Title: Secreted protein (SCO4471) in Streptomyces coelicolor

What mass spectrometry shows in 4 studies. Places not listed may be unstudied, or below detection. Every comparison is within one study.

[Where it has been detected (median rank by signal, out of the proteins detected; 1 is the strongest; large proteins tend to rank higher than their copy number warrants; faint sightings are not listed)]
cultured cells; #810 of 1900 (4 studies, 600 to 1400)

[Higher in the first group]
41 h vs 29 h after inoculation (after vs before phosphate depletion), in mycelium of Streptomyces coelicolor M145 from batch fermentations: 1.8-fold (n=3)
strain 2H1A vs wild type, in Streptomyces coelicolor colonies grown on SFM agar: 1.8-fold (n=3)
strain 2H1I vs wild type, in Streptomyces coelicolor colonies grown on SFM agar: 2.3-fold (n=3)
strain 8H1B vs wild type, in Streptomyces coelicolor colonies grown on SFM agar: 2.7-fold (n=3)
strain 9H1A vs wild type, in Streptomyces coelicolor colonies grown on SFM agar: 2.5-fold (n=3)
strain 9H1B vs wild type, in Streptomyces coelicolor colonies grown on SFM agar: 2.8-fold (n=3)